== Cyp27a1 Sterol 26-hydroxylase, mitochondrial, Rattus norvegicus ==

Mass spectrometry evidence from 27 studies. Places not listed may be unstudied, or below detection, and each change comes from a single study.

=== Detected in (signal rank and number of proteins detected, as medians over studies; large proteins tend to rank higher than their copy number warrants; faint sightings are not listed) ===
prostate: no. 590 of 3900 (1 study)
primary hepatocytes: no. 520 of 2200 (1 study)
liver: no. 680 of 3300 (13 studies, middle half 470 to 860)
left ventricle: no. 1100 of 5400 (1 study)
liver microtissues: no. 490 of 880 (1 study)
right ventricle: no. 1500 of 5300 (1 study)
Sertoli cells: no. 1800 of 4400 (1 study)
heart ventricle: no. 1400 of 2100 (1 study)
heart: no. 2300 of 5400 (4 studies, 1600 to 3000)
heart left ventricle: no. 2200 of 3600 (2 studies, 2100 to 2200)
left atrium: no. 3100 of 5600 (1 study)
right atrium: no. 3200 of 5700 (1 study)
cardiomyocytes: no. 3400 of 5500 (1 study)
glomerulus: no. 4300 of 6200 (1 study)

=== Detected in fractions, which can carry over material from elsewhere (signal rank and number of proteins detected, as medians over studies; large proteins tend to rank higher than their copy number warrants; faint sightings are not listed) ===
liver, microsomes: no. 420 of 5400 (1 study)

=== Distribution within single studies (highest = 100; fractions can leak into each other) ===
left ventricle 100, right ventricle 51, left atrium 11, right atrium 8
liver 100, lung 9, testis 7, kidney 5

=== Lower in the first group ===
pregnancy (day 18 of gestation) vs non-pregnant, in liver of adult female Wistar rats: 1.8x (n=7)

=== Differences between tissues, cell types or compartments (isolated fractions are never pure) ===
brain vs liver, in Rattus norvegicus: quantified only in liver (n=3)
kidney vs liver, in Rattus norvegicus: quantified only in liver (n=3)
left atrium vs left ventricle, in heart tissue of rats: 8.3x lower (n=3)
liver vs brain, in Rattus norvegicus: 20x higher (n=8, technical repeats)
right atrium vs right ventricle, in heart tissue of rats: 6.4x lower (n=3)
testis vs liver, both fresh frozen, in Rattus norvegicus: 8.7x lower (n=4)